Cer 20:1;O2/24:0

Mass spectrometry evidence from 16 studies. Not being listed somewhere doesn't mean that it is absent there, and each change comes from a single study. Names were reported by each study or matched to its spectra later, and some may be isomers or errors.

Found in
• blood plasma (Homo sapiens) | 4 studies
• blood plasma (Mus musculus) | 3 studies
• whole body (Haemonchus contortus) | 1 study
• bone (Homo sapiens) | 1 study
• intestinal lumen (Homo sapiens) | 1 study
• stool (Homo sapiens) | 1 study
• Huh7 cells (Homo sapiens) | 1 study
• U2OS cells (Homo sapiens) | 1 study
• blood (Homo sapiens) | 1 study
• kidney (Mus musculus) | 1 study
• small intestine (Mus musculus) | 1 study
• heart (Mus musculus) | 1 study
• liver (Mus musculus) | 1 study
• heart ventricle (Mus musculus) | 1 study

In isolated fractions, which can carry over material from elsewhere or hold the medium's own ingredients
• kidney cortex, mitochondria (Rattus norvegicus) | 1 study

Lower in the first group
• kidney of 8-10 week old male C57BL/6J mice | Fads2 knockout vs wild type | 1.5× (n=3)
• human U2OS osteosarcoma cells expressing Dmr-PERK | dimerizer (24 h) vs untreated | 1.5× (n=3)